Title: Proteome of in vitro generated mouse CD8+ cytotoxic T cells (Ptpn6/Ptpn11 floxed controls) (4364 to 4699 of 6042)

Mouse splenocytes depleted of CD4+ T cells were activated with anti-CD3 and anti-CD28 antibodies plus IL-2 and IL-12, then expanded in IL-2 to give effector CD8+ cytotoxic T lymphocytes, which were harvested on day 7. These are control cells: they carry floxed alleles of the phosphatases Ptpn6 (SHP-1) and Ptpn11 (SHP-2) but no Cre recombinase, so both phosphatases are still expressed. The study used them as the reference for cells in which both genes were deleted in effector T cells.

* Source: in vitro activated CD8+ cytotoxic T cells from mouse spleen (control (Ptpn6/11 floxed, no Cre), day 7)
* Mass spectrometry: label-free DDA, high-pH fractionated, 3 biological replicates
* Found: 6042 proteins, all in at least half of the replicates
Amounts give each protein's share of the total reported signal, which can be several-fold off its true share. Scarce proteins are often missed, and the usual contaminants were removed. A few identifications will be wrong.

* Tars3, Threonine--tRNA ligase 2, cytoplasmic  5 ppm
* Mcrip1, Mapk-regulated corepressor-interacting protein 1  5 ppm
* Scyl3, Protein-associating with the carboxyl-terminal domain of ezrin  5 ppm
* Eeig1, Early estrogen-induced gene 1 protein  5 ppm
* Calhm6, Calcium homeostasis modulator protein 6  5 ppm
* Sla2, Src-like-adapter 2  5 ppm
* Rcbtb2, RCC1 and BTB domain-containing protein 2  5 ppm
* Tapt1, Transmembrane anterior posterior transformation protein 1  5 ppm
* Uqcc1, Ubiquinol-cytochrome c reductase complex assembly factor 1  5 ppm
* Dynlt1, Dynein light chain Tctex-type 1  5 ppm
* Mtmr9, Myotubularin-related protein 9  5 ppm
* Q3TTL0, Uncharacterized protein C3orf38 homolog  5 ppm
* Rbks, Ribokinase  5 ppm
* Blm, RecQ-like DNA helicase BLM  5 ppm
* Gbe1, 1,4-alpha-glucan-branching enzyme  5 ppm
* Phf10, PHD finger protein 10  5 ppm
* Fbxl8, F-box/LRR-repeat protein 8  5 ppm
* Uhrf2, E3 ubiquitin-protein ligase UHRF2  4.9 ppm
* Ergic2, Endoplasmic reticulum-Golgi intermediate compartment protein 2  4.9 ppm
* Hsd11b1, 11-beta-hydroxysteroid dehydrogenase 1  4.9 ppm
* Commd9, COMM domain-containing protein 9  4.9 ppm
* Znf592, Zinc finger protein 592  4.9 ppm
* Eurl, Protein EURL homolog  4.9 ppm
* Akr1e2, 1,5-anhydro-D-fructose reductase  4.9 ppm
* Tarbp2, RISC-loading complex subunit TARBP2  4.9 ppm
* Tyw1, S-adenosyl-L-methionine-dependent tRNA 4-demethylwyosine synthase TYW1  4.9 ppm
* Khdc4, KH homology domain-containing protein 4  4.9 ppm, detected in 2 of 3
* Fkbp11, Peptidyl-prolyl cis-trans isomerase FKBP11  4.9 ppm
* Rbm12b2/Rbm12b1, RNA-binding protein 12B-B  4.9 ppm
* Tmem11, Transmembrane protein 11, mitochondrial  4.9 ppm
* Pla2g15, Lysosomal phospholipase A and acyltransferase  4.9 ppm
* Plekha5, Pleckstrin homology domain containing, family A member 5  4.9 ppm
* Ammecr1l, AMMECR1-like protein  4.9 ppm, detected in 2 of 3
* Taf1, Transcription initiation factor TFIID subunit 1  4.8 ppm
* Etv6, Transcription factor ETV6  4.8 ppm, detected in 2 of 3
* Herc1, HECT-type E3 ubiquitin transferase  4.8 ppm
* Cdkn2d, Cyclin-dependent kinase 4 inhibitor D  4.8 ppm
* Cryz, Quinone oxidoreductase  4.8 ppm
* Epm2aip1, EPM2A-interacting protein 1  4.8 ppm
* Plekhh2, Pleckstrin homology domain-containing family H member 2  4.8 ppm, detected in 2 of 3
* Nsmce1, Non-structural maintenance of chromosomes element 1 homolog  4.8 ppm
* Cyb5r1, NADH-cytochrome b5 reductase 1  4.8 ppm
* Ccnd2, G1/S-specific cyclin-D2  4.8 ppm
* Cdc42se2, CDC42 small effector protein 2  4.8 ppm
* Mrpl34, Large ribosomal subunit protein bL34m  4.8 ppm
* Atp2c1, Calcium-transporting ATPase type 2C member 1  4.8 ppm
* Coq3, Ubiquinone biosynthesis O-methyltransferase, mitochondrial  4.8 ppm
* Ankmy2, Ankyrin repeat and MYND domain-containing protein 2  4.8 ppm
* Fbxo28, F-box only protein 28  4.8 ppm
* Tmx4, Thioredoxin-related transmembrane protein 4  4.8 ppm
* Hagh, Hydroxyacylglutathione hydrolase, mitochondrial  4.8 ppm
* Peds1, Plasmanylethanolamine desaturase 1  4.8 ppm
* Rap2b, Ras-related protein Rap-2b  4.8 ppm
* Smn1, Survival motor neuron protein  4.8 ppm
* Vps26c, Vacuolar protein sorting-associated protein 26C  4.8 ppm
* F8a1, 40-kDa huntingtin-associated protein  4.7 ppm
* Fntb, Protein farnesyltransferase subunit beta  4.7 ppm
* Hdac4, Histone deacetylase 4  4.7 ppm
* Piezo1, Piezo-type mechanosensitive ion channel component 1  4.7 ppm
* Arhgap27, Rho GTPase-activating protein 27  4.7 ppm
* Nfatc2ip, NFATC2-interacting protein  4.7 ppm
* Pias4, E3 SUMO-protein ligase PIAS4  4.7 ppm
* Trim26, Tripartite motif-containing protein 26  4.7 ppm
* Mios, GATOR2 complex protein MIOS  4.7 ppm
* Mecp2, Methyl-CpG-binding protein 2  4.7 ppm
* Atp6ap1, V-type proton ATPase subunit S1  4.7 ppm, detected in 2 of 3
* Dph2, 2-(3-amino-3-carboxypropyl)histidine synthase subunit 2  4.7 ppm
* Herpud1, Homocysteine-responsive endoplasmic reticulum-resident ubiquitin-like domain member 1 protein  4.7 ppm
* Zcchc17, Zinc finger CCHC domain-containing protein 17  4.7 ppm
* Hopx, Homeodomain-only protein  4.7 ppm
* Diaph3, Protein diaphanous homolog 3  4.7 ppm
* Washc1, WASH complex subunit 1  4.7 ppm
* Rlim, E3 ubiquitin-protein ligase RLIM  4.7 ppm
* Ramac, RNA guanine-N7 methyltransferase activating subunit  4.7 ppm
* Atl2, Atlastin-2  4.7 ppm
* Cbx4, E3 SUMO-protein ligase CBX4  4.7 ppm
* Stx18, Syntaxin-18  4.7 ppm
* Taco1, Translational activator of cytochrome c oxidase 1  4.7 ppm
* Mitd1, MIT domain-containing protein 1  4.7 ppm
* Prxl2a, Peroxiredoxin-like 2A  4.6 ppm
* Orc3, Origin recognition complex subunit 3  4.6 ppm
* Sytl1, Synaptotagmin-like protein 1  4.6 ppm
* Ncoa6, Nuclear receptor coactivator 6  4.6 ppm
* Cog6, Conserved oligomeric Golgi complex subunit 6  4.6 ppm
* Ms4a6b, Membrane-spanning 4-domains subfamily A member 6B  4.6 ppm
* Galt, Galactose-1-phosphate uridylyltransferase  4.6 ppm
* Cc2d1a, Coiled-coil and C2 domain-containing protein 1A  4.6 ppm
* Sgpp1, Sphingosine-1-phosphate phosphatase 1  4.6 ppm
* Trappc2l, Trafficking protein particle complex subunit 2-like protein  4.6 ppm
* Taf2, Transcription initiation factor TFIID subunit 2  4.6 ppm
* Med27, Mediator of RNA polymerase II transcription subunit 27  4.6 ppm
* Ubash3b, Ubiquitin-associated and SH3 domain-containing protein B  4.6 ppm
* Tdrd3, Tudor domain-containing protein 3  4.6 ppm
* Rrp36, Ribosomal RNA processing protein 36 homolog  4.6 ppm
* Arid3a, AT-rich interactive domain-containing protein 3A  4.6 ppm
* Entpd5, Ectonucleoside triphosphate diphosphohydrolase 5  4.6 ppm
* Polr2f, DNA-directed RNA polymerases I, II, and III subunit RPABC2  4.6 ppm
* Cirbp, Cold-inducible RNA-binding protein  4.6 ppm, detected in 2 of 3
* Ccm2, Cerebral cavernous malformations protein 2 homolog  4.6 ppm
* Bend3, BEN domain-containing protein 3  4.6 ppm
* Atg4b, Cysteine protease ATG4B  4.6 ppm
* Zfand5, AN1-type zinc finger protein 5  4.6 ppm
* Rai1, Retinoic acid-induced protein 1  4.5 ppm
* Atxn3, Ataxin-3  4.5 ppm
* Mcat, Malonyl-CoA-acyl carrier protein transacylase, mitochondrial  4.5 ppm
* Mt-Cyb, Cytochrome b  4.5 ppm
* Fam169b, Protein FAM169B  4.5 ppm
* Arid4a, AT-rich interactive domain-containing protein 4A  4.5 ppm
* Kdm4a, Lysine-specific demethylase 4A  4.5 ppm
* Smyd3, Histone-lysine N-methyltransferase SMYD3  4.5 ppm
* Otulinl, Inactive ubiquitin thioesterase OTULINL  4.5 ppm
* Tecpr1, Tectonin beta-propeller repeat-containing protein 1  4.5 ppm
* Serinc1, Serine incorporator 1  4.5 ppm
* Ube2f, NEDD8-conjugating enzyme UBE2F  4.5 ppm
* Arfrp1, ADP-ribosylation factor-related protein 1  4.5 ppm
* Uckl1, Uridine-cytidine kinase-like 1  4.5 ppm
* Stx6, Syntaxin-6  4.5 ppm
* Ercc4, DNA repair endonuclease XPF  4.5 ppm
* Hira, Protein HIRA  4.5 ppm
* Casp6, Caspase-6  4.5 ppm
* Cux1, Protein CASP  4.5 ppm
* Wdr91, WD repeat-containing protein 91  4.5 ppm
* Dtl, Denticleless protein homolog  4.4 ppm
* Stambp, STAM-binding protein  4.4 ppm
* Slain2, SLAIN motif-containing protein 2  4.4 ppm
* Tsen54, tRNA-splicing endonuclease subunit Sen54  4.4 ppm
* Hjurp, Holliday junction recognition protein  4.4 ppm
* Aga, N(4)-(beta-N-acetylglucosaminyl)-L-asparaginase  4.4 ppm
* Fah, Fumarylacetoacetase  4.4 ppm
* Lrrc41, Leucine-rich repeat-containing protein 41  4.4 ppm
* Gcfc2, Intron Large complex component GCFC2  4.4 ppm
* Mcu, Calcium uniporter protein, mitochondrial  4.4 ppm
* Tpd52, Tumor protein D52  4.4 ppm
* Smg5, Nonsense-mediated mRNA decay factor SMG5  4.4 ppm
* Hspa1a/Hspa1b, Heat shock 70 kDa protein 1A  4.4 ppm
* Tnfrsf18, Tumor necrosis factor receptor superfamily member 18  4.4 ppm
* Sdhaf2, Succinate dehydrogenase assembly factor 2, mitochondrial  4.4 ppm
* Commd4, COMM domain-containing protein 4  4.4 ppm
* Fmc1, Protein FMC1 homolog  4.4 ppm
* Rptor, Regulatory-associated protein of mTOR  4.4 ppm
* Plekhf2, Pleckstrin homology domain-containing family F member 2  4.4 ppm
* Snap47, Synaptosomal-associated protein 47  4.4 ppm
* Lgals9, Galectin-9  4.4 ppm
* Arb2a, Cotranscriptional regulator ARB2A  4.4 ppm
* Cdc42se1, CDC42 small effector protein 1  4.4 ppm, detected in 2 of 3
* Telo2, Telomere length regulation protein TEL2 homolog  4.4 ppm
* Clasrp, CLK4-associating serine/arginine rich protein  4.3 ppm
* Lemd2, LEM domain-containing protein 2  4.3 ppm
* Nudt4/Nudt11/Nudt10, Diphosphoinositol polyphosphate phosphohydrolase 2  4.3 ppm
* Dpy30, Protein dpy-30 homolog  4.3 ppm
* Pofut2, GDP-fucose protein O-fucosyltransferase 2  4.3 ppm
* Kat8, Histone acetyltransferase KAT8  4.3 ppm
* Polr3b, DNA-directed RNA polymerase III subunit RPC2  4.3 ppm
* Emilin2, EMILIN-2  4.3 ppm
* Mad2l1bp, MAD2L1-binding protein  4.3 ppm
* Avl9, Late secretory pathway protein AVL9 homolog  4.3 ppm
* Carmil2, Capping protein, Arp2/3 and myosin-I linker protein 2  4.3 ppm
* Htra2, Serine protease HTRA2, mitochondrial  4.3 ppm
* Fam32a, Protein FAM32A  4.3 ppm
* Vps13c, Intermembrane lipid transfer protein VPS13C  4.3 ppm, detected in 2 of 3
* Lrrfip2, Leucine-rich repeat flightless-interacting protein 2  4.3 ppm
* Crbn, Protein cereblon  4.3 ppm
* Becn1, Beclin-1  4.3 ppm
* Gnpda2, Glucosamine-6-phosphate deaminase 2  4.3 ppm
* Ralgapb, Ral GTPase-activating protein subunit beta  4.3 ppm
* Kctd12, BTB/POZ domain-containing protein KCTD12  4.3 ppm
* Mtr, Methionine synthase  4.3 ppm
* Vps11, Vacuolar protein sorting-associated protein 11 homolog  4.3 ppm
* Nacc1, Nucleus accumbens-associated protein 1  4.3 ppm
* Pgghg, Protein-glucosylgalactosylhydroxylysine glucosidase  4.3 ppm
* Sin3b, Paired amphipathic helix protein Sin3b  4.3 ppm
* Impact, Protein IMPACT  4.3 ppm
* Tbc1d17, TBC1 domain family member 17  4.2 ppm
* Actr8, Actin-related protein 8  4.2 ppm
* Cmc2, COX assembly mitochondrial protein 2 homolog  4.2 ppm
* Klf13, Krueppel-like factor 13  4.2 ppm
* Unc93b1, Protein unc-93 homolog B1  4.2 ppm
* Naf1, H/ACA ribonucleoprotein complex non-core subunit NAF1  4.2 ppm
* Pcbd2, Pterin-4-alpha-carbinolamine dehydratase 2  4.2 ppm
* Itpr2, Inositol 1,4,5-trisphosphate-gated calcium channel ITPR2  4.2 ppm
* Dcun1d3, DCN1-like protein 3  4.2 ppm
* Rpe, Ribulose-phosphate 3-epimerase  4.2 ppm
* Gla, Alpha-galactosidase A  4.2 ppm
* Rab19, Ras-related protein Rab-19  4.2 ppm
* Ciao2b, Cytosolic iron-sulfur assembly component 2B  4.2 ppm, detected in 2 of 3
* Ankzf1, tRNA endonuclease ANKZF1  4.2 ppm
* Cwf19l2, CWF19-like protein 2  4.2 ppm
* Med22, Mediator of RNA polymerase II transcription subunit 22  4.2 ppm, detected in 2 of 3
* Cib1, Calcium and integrin-binding protein 1  4.2 ppm
* Arhgap11a, Rho GTPase-activating protein 11A  4.2 ppm
* Syne2, Nesprin-2  4.2 ppm
* Cpped1, Serine/threonine-protein phosphatase CPPED1  4.2 ppm
* Ecd, Protein ecdysoneless homolog  4.2 ppm
* Tent4b, Terminal nucleotidyltransferase 4B  4.1 ppm
* Brk1, Protein BRICK1  4.1 ppm
* Tdg, G/T mismatch-specific thymine DNA glycosylase  4.1 ppm
* Stard9, StAR-related lipid transfer protein 9  4.1 ppm, detected in 2 of 3
* Cmc1, COX assembly mitochondrial protein homolog  4.1 ppm
* Fam91a1, Protein FAM91A1  4.1 ppm
* Ncoa4, Nuclear receptor coactivator 4  4.1 ppm
* Ppm1h, Protein phosphatase 1H  4.1 ppm
* Ttc38, Tetratricopeptide repeat protein 38  4.1 ppm
* Arln, Sarcoplasmic/endoplasmic reticulum calcium ATPase regulator ARLN  4.1 ppm, detected in 2 of 3
* Znhit3, Zinc finger HIT domain-containing protein 3  4.1 ppm
* Rmc1, Regulator of MON1-CCZ1 complex  4.1 ppm
* Trabd, TraB domain-containing protein  4.1 ppm
* Snx15, Sorting nexin-15  4.1 ppm
* Dna2, DNA replication ATP-dependent helicase/nuclease DNA2  4.1 ppm
* Tor1a, Torsin-1A  4.1 ppm
* Dcxr, L-xylulose reductase  4.1 ppm
* Crtc2, CREB-regulated transcription coactivator 2  4.1 ppm
* Gfer, FAD-linked sulfhydryl oxidase ALR  4.1 ppm
* Dsp, Desmoplakin  4.1 ppm
* Pdrg1, p53 and DNA damage-regulated protein 1  4.1 ppm
* Nisch, Nischarin  4.1 ppm
* Znf22, Zinc finger protein 22  4.1 ppm
* Rps6ka5, Ribosomal protein S6 kinase alpha-5  4.1 ppm
* Specc1, Cytospin-B  4 ppm
* Myh6, Myosin-6  4 ppm
* Pi4k2a, Phosphatidylinositol 4-kinase type 2-alpha  4 ppm
* Agpat5, 1-acyl-sn-glycerol-3-phosphate acyltransferase epsilon  4 ppm
* Brd8, Bromodomain-containing protein 8  4 ppm
* Cdt1, DNA replication factor Cdt1  4 ppm, detected in 2 of 3
* Med8, Mediator of RNA polymerase II transcription subunit 8  4 ppm
* Nucb2, Nucleobindin-2  4 ppm
* Timm21, Mitochondrial import inner membrane translocase subunit Tim21  4 ppm, detected in 2 of 3
* Mlst8, Target of rapamycin complex subunit LST8  4 ppm
* Nagpa, N-acetylglucosamine-1-phosphodiester alpha-N-acetylglucosaminidase  4 ppm
* Dusp12, Dual specificity protein phosphatase 12  4 ppm
* Pisd, Phosphatidylserine decarboxylase proenzyme, mitochondrial  4 ppm
* Pex16, Peroxisomal membrane protein PEX16  4 ppm
* Wdr73, Integrator complex assembly factor WDR73  4 ppm
* Rad51ap1, RAD51-associated protein 1  4 ppm
* Ctu1, Cytoplasmic tRNA 2-thiolation protein 1  4 ppm
* Pts, 6-pyruvoyl tetrahydrobiopterin synthase  4 ppm
* Cklf, Chemokine-like factor  4 ppm
* Mphosph8, M-phase phosphoprotein 8  4 ppm
* Mbd1, Methyl-CpG-binding domain protein 1  4 ppm
* Capn7, Calpain-7  4 ppm
* F2r, Proteinase-activated receptor 1  3.9 ppm
* Esm1, Endothelial cell-specific molecule 1  3.9 ppm
* Haus4, HAUS augmin-like complex subunit 4  3.9 ppm
* Uck1, Uridine-cytidine kinase 1  3.9 ppm
* Ndrg2, Protein NDRG2  3.9 ppm
* Nufip1, FMR1-interacting protein NUFIP1  3.9 ppm
* Kdm4b, Lysine-specific demethylase 4B  3.9 ppm
* Gstk1, Glutathione S-transferase kappa 1  3.9 ppm
* Ccny, Cyclin-Y  3.9 ppm
* Ano6, Anoctamin-6  3.9 ppm
* Q5EBG8, Uncharacterized protein C1orf50 homolog  3.9 ppm
* Zdhhc5, Palmitoyltransferase ZDHHC5  3.9 ppm
* Mcrs1, Microspherule protein 1  3.9 ppm
* Dcakd, Dephospho-CoA kinase domain-containing protein  3.9 ppm
* Mrps33, Small ribosomal subunit protein mS33  3.9 ppm
* Mtmr2, Phosphatidylinositol-3,5-bisphosphate 3-phosphatase MTMR2  3.9 ppm
* Tjp2, Tight junction protein 2  3.9 ppm
* Hmg20a, High mobility group protein 20A  3.9 ppm
* Med31, Mediator of RNA polymerase II transcription subunit 31  3.9 ppm, detected in 2 of 3
* Ubn2, Ubinuclein-2  3.9 ppm
* Tnrc6a, Trinucleotide repeat-containing gene 6A protein  3.9 ppm
* Nsrp1, Nuclear speckle splicing regulatory protein 1  3.8 ppm
* Emc4, ER membrane protein complex subunit 4  3.8 ppm
* Bspry, B box and SPRY domain-containing protein  3.8 ppm
* Map3k3, Mitogen-activated protein kinase kinase kinase 3  3.8 ppm
* Cep152, Centrosomal protein of 152 kDa  3.8 ppm, detected in 2 of 3
* Pank3, Pantothenate kinase 3  3.8 ppm
* Mafk, Transcription factor MafK  3.8 ppm
* Rchy1, RING finger and CHY zinc finger domain-containing protein 1  3.8 ppm
* Med17, Mediator of RNA polymerase II transcription subunit 17  3.8 ppm
* Ube2r2, Ubiquitin-conjugating enzyme E2 R2  3.8 ppm
* Yeats4, YEATS domain-containing protein 4  3.8 ppm, detected in 2 of 3
* Gabpb1, GA-binding protein subunit beta-1  3.8 ppm, detected in 2 of 3
* Smarca2, SWI/SNF-related matrix-associated actin-dependent regulator of chromatin subfamily A member 2  3.8 ppm
* Taf5l, TAF5-like RNA polymerase II p300/CBP-associated factor-associated factor 65 kDa subunit 5L  3.8 ppm
* Trpm3, Transient receptor potential cation channel subfamily M member 3  3.8 ppm, detected in 2 of 3
* Yju2, Splicing factor YJU2  3.8 ppm
* Letmd1, LETM1 domain-containing protein 1  3.8 ppm
* Acp6, Lysophosphatidic acid phosphatase type 6  3.8 ppm
* Nipsnap3b, Protein NipSnap homolog 3B  3.8 ppm
* Dhdds, Dehydrodolichyl diphosphate synthase complex subunit Dhdds  3.8 ppm
* Dis3l, DIS3-like exonuclease 1  3.8 ppm
* Adam17, Disintegrin and metalloproteinase domain-containing protein 17  3.8 ppm, detected in 2 of 3
* Dgkh, Diacylglycerol kinase eta  3.8 ppm
* Epn1, Epsin-1  3.8 ppm
* Kdelr1/Kdelr2/Kdelr3, ER lumen protein-retaining receptor 1  3.7 ppm, detected in 2 of 3
* Dnajb4, DnaJ homolog subfamily B member 4  3.7 ppm, detected in 2 of 3
* Gzmg, Granzyme G  3.7 ppm, detected in 2 of 3
* Clptm1l, Lipid scramblase CLPTM1L  3.7 ppm
* Ttc9c, Tetratricopeptide repeat protein 9C  3.7 ppm
* Ehhadh, Peroxisomal bifunctional enzyme  3.7 ppm
* Zfc3h1, Zinc finger, C3H1-type containing  3.7 ppm
* Spen, Msx2-interacting protein  3.7 ppm
* Txlng, Gamma-taxilin  3.7 ppm
* Thap11, THAP domain-containing protein 11  3.7 ppm
* Fut8, Alpha-(1,6)-fucosyltransferase  3.7 ppm
* Rps6ka4, Ribosomal protein S6 kinase alpha-4  3.7 ppm
* Sike1, Suppressor of IKBKE 1  3.7 ppm
* Zbtb11, Zinc finger and BTB domain-containing protein 11  3.7 ppm
* Slco4a1, Solute carrier organic anion transporter family member 4A1  3.7 ppm
* R3hcc1, R3H and coiled-coil domain-containing protein 1  3.7 ppm
* Mvk, Mevalonate kinase  3.7 ppm
* Ttc33, Tetratricopeptide repeat protein 33  3.7 ppm
* Elp6, Elongator complex protein 6  3.7 ppm
* Alkbh3, Alpha-ketoglutarate-dependent dioxygenase alkB homolog 3  3.7 ppm
* Aldh1b1, Aldehyde dehydrogenase X, mitochondrial  3.7 ppm
* Cep57, Centrosomal protein of 57 kDa  3.7 ppm
* Polr2m, DNA-directed RNA polymerase II subunit GRINL1A  3.7 ppm
* Chmp2b, Charged multivesicular body protein 2b  3.7 ppm
* Erich1, Glutamate rich 1  3.7 ppm
* Bsn, Protein bassoon  3.6 ppm, detected in 2 of 3
* Ttpal, Alpha-tocopherol transfer protein-like  3.6 ppm
* Nenf, Neudesin  3.6 ppm
* Tnrc6b, Trinucleotide repeat-containing gene 6B protein  3.6 ppm
* Acox1, Peroxisomal acyl-coenzyme A oxidase 1  3.6 ppm
* Ss18, Protein SSXT  3.6 ppm
* Vti1a, Vesicle transport through interaction with t-SNAREs homolog 1A  3.6 ppm
* Pop4, Ribonuclease P protein subunit p29  3.6 ppm
* Lage3, EKC/KEOPS complex subunit Lage3  3.6 ppm
* Adissp, Adipose-secreted signaling protein  3.6 ppm
* Bag4, BAG family molecular chaperone regulator 4  3.6 ppm
* Filip1l, Filamin A-interacting protein 1-like  3.6 ppm
* Nckap1, Nck-associated protein 1  3.6 ppm
* Dusp11, RNA/RNP complex-1-interacting phosphatase  3.6 ppm
* Antkmt, Adenine nucleotide translocase lysine N-methyltransferase  3.6 ppm
* Fam118b, Protein FAM118B  3.6 ppm
* Sorl1, Sortilin-related receptor  3.6 ppm
* Nrde2, Nuclear exosome regulator NRDE2  3.6 ppm
* Ptar1, Protein prenyltransferase alpha subunit repeat containing 1  3.6 ppm
* Spin1, Spindlin-1  3.6 ppm, detected in 2 of 3
* Nadk, NAD kinase  3.6 ppm
* Tmem115, Transmembrane protein 115  3.6 ppm
* Osbpl7, Oxysterol-binding protein  3.6 ppm
* Lrp10, Low-density lipoprotein receptor-related protein 10  3.6 ppm
* Taf8, Transcription initiation factor TFIID subunit 8  3.6 ppm
* Tab2, TGF-beta-activated kinase 1 and MAP3K7-binding protein 2  3.6 ppm
* Fra10ac1, Protein FRA10AC1 homolog  3.6 ppm